**RAT1 5'-3' exoribonuclease 2 in Saccharomyces cerevisiae [Q02792]**

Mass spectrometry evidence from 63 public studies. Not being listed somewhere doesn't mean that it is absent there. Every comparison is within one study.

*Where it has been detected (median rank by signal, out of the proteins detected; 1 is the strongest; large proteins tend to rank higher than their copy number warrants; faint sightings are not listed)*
- cultured cells [#1500 of 3500 (52 studies, middle half 1100 to 1900)]
- meiotic cells [#1700 of 2600 (1 study)]

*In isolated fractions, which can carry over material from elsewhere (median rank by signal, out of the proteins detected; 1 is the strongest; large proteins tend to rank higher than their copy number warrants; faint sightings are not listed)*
- cultured cells, nucleus [#280 of 3400 (1 study)]
- cultured cells, crude membranes [#480 of 3500 (1 study)]
- cultured cells, 78,000 g pellet [#540 of 2800 (1 study)]
- cultured cells, chromatin [#740 of 4300 (2 studies, 400 to 1100)]

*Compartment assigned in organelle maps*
- nucleus [yeast cells]

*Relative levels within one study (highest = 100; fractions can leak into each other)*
- fractions of cultured cells: crude membranes 100, whole 96, carbonate-washed membranes 47, ER membranes, Rtn1 immunoisolation 27
- fractions of cultured cells: 78,000 g pellet 100, 24,000 g pellet 28, cytosol 21, 1,000 g pellet 21, down to 6,000 g pellet 10

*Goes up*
- sucrose gradient fractions of formaldehyde-crosslinked cytoplasmic extracts from Saccharomyces cerevisiae BY4741 cells; 0.45 mM H2O2 (15 min) vs untreated, monosome fraction: 2.9× (n=4)
- sucrose gradient fractions of formaldehyde-crosslinked cytoplasmic extracts from Saccharomyces cerevisiae BY4741 cells; 10 mM 3-AT (15 min) vs untreated, monosome fraction: 3.4× (n=4)
- Saccharomyces cerevisiae cells; 2 h recovery vs YPE growth, wild type: 1.7× (n=3)

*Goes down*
- soluble fraction of Saccharomyces cerevisiae cultures; 46 °C for 30 min vs 25 °C: 2.1× (n=3)

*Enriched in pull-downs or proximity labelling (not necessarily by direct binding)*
- anti-HA pull-downs from Saccharomyces cerevisiae cell lysates; HA-PUB1 WT pull-down vs background control pull-down: 6.1× (n=5)
- pull-downs with DNA baits from soluble protein extracts of wild-type Saccharomyces cerevisiae cells; telomeric DNA bait vs control DNA bait pull-down: 10× (n=4)
- pull-downs with DNA baits from soluble protein extracts of telomerase-negative (tlc1) Saccharomyces cerevisiae cells at senescence; telomeric DNA bait vs control DNA bait pull-down: 8.5× (n=4)
- TAP pull-downs from Saccharomyces cerevisiae BY4741 cells grown in YPD; Prp43-TAP pull-down vs untagged control pull-down: 4.9× (n=4)
- anti-FLAG pull-downs from Saccharomyces cerevisiae cells; FLAG-tagged Jlp2 pull-down vs HA-tagged Jlp2 control: 8.5× (n=4)

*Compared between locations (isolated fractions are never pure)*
- high-speed sedimentation fractions of cross-linked lysate of Saccharomyces cerevisiae cells expressing Myc-tagged Tpk3; pellet vs supernatant fraction, unstressed: 4.7× higher (n=3)
- Saccharomyces cerevisiae cells expressing Elo3 bait grown in SCD complete medium; Elo3-isolated ER membranes vs whole cell lysate: 1.5× lower (n=3)
- Saccharomyces cerevisiae cells expressing Rtn1 bait grown in SCD complete medium; Rtn1-isolated ER membranes vs whole cell lysate: 1.9× lower (n=3)

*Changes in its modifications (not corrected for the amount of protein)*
- S487 phosphorylation (Q02792): Saccharomyces cerevisiae wild-type cells grown in synthetic dextrose complete medium; nitrogen starvation vs exponential growth, wild type: 1.8× lower (n=6)
- S574 phosphorylation (Q02792): Saccharomyces cerevisiae BY4741 cells; starvation vs exponential growth: 3.6× lower (n=2)